## SMARCA5 – SWI/SNF related, matrix associated, actin dependent regulator of chromatin, subfamily a, member 5, Gallus gallus

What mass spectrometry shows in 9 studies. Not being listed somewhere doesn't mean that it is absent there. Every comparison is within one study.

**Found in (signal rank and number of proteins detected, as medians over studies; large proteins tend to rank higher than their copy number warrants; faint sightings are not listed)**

* bursa of Fabricius (Gallus gallus with Reticuloendotheliosis virus); #200 of 5600 (1 study)
* chondrogenic micromass culture; #650 of 5900 (1 study)
* DT40 cells; #670 of 5100 (2 studies, 630 to 710)
* midbrain; #1500 of 5800 (1 study)
* embryonic fibroblasts; #1200 of 2300 (1 study)
* brain; #2600 of 6300 (1 study)
* liver; #3000 of 5300 (1 study)

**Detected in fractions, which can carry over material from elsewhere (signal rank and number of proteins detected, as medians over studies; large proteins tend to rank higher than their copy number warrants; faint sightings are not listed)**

* DT40 cells, chromatin; #280 of 4200 (1 study)

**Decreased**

* day 15 vs day 1 of chondrogenic culture, in chondrogenic micromass cultures from chicken embryonic limb bud chondroprogenitor cells: 3.7× (n=3)
* day 6 vs day 1 of chondrogenic culture, in chondrogenic micromass cultures from chicken embryonic limb bud chondroprogenitor cells: 2.7× (n=3)

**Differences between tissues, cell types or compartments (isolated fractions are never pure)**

* migrasomes (collagen) vs cell body, in Gallus gallus embryo cells: 2× lower (n=3)